== ptp4a2b Protein tyrosine phosphatase 4A2b in Danio rerio ==

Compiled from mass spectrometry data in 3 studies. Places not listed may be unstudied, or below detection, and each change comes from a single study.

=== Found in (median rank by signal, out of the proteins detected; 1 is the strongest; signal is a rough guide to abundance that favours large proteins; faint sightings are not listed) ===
PAC2 cells: rank 2200 of 6400 (1 study)
endothelial cells: rank 1400 of 2000 (1 study)
larval trunk: rank 3000 of 6800 (1 study)